# Staphylococcus aureus Small ribosomal subunit protein bS16 (rpsP)

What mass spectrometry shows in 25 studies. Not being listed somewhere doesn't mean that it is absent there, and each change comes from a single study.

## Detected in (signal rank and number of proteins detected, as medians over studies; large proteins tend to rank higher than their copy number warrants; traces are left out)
- cultured cells  no. 150 of 1300 (22 studies, middle half 76 to 320)

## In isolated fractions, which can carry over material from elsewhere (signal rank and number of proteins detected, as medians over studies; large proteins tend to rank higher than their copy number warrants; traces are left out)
- cultured cells, cell surface  no. 92 of 630 (2 studies, 83 to 100)
- cultured cells, cytoplasm  no. 100 of 730 (1 study)
- cultured cells, culture medium  no. 140 of 1000 (2 studies, 120 to 170)

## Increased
- nanopillar surface NW-850-5 vs smooth titanium control surface — Staphylococcus aureus Newman cells recovered from titanium discs after 24 h — 1.6× (n=3)
- monensin-resistant mutant 2 vs susceptible parent strain — Staphylococcus aureus USA300 JE2 strains grown in Mueller-Hinton broth — 1.3× (n=2)
- monensin-resistant mutant 4 vs susceptible parent strain — Staphylococcus aureus USA300 JE2 strains grown in Mueller-Hinton broth — 1.4× (n=2)

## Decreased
- sorafenib (1.5 µM) vs DMSO — culture supernatant of Staphylococcus aureus NCTC 8325 cells — 2.2× (n=4)
- A549 cell infection environment vs TSB medium — ciprofloxacin-resistant Staphylococcus aureus (strain NCTC 8325 background) — 1.6× (n=3)
- cefazolin (16 µg/mL) vs untreated — Staphylococcus aureus USA300 JE2 cultures in BHI broth — 2× (n=3)
- growth on bovine serum vs growth on BHI — Staphylococcus aureus JE2 (MRSA) cultures grown on agar — 1.6× (n=5)
- growth in milk vs growth on BHI — Staphylococcus aureus JE2 (MRSA) cultures grown on agar — 4.1× (n=5)
- growth in milk vs growth on bovine serum — Staphylococcus aureus JE2 (MRSA) cultures grown on agar — 2.1× (n=5)

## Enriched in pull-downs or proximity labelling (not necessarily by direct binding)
- ABP4 probe (5 uM) vs DMSO — activity-based probe pull-downs from Staphylococcus aureus cells — quantified only in ABP4 5uM (n=3)

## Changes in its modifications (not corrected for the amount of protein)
- S44 phosphorylation (Q2FZ45): acidic pH 5.5 vs pH 7.4, wild type — Staphylococcus aureus NCTC 8325 cells — 2× higher (n=4)
- T70 phosphorylation (Q2FZ45): stp deletion vs wild type — Staphylococcus aureus cultures exposed to acidic DMEM — 28× higher (n=4)
- T70 phosphorylation (Q2FZ45): stp deletion vs wild type, both at pH 5.5 — Staphylococcus aureus NCTC 8325 cells — 28× higher (n=4)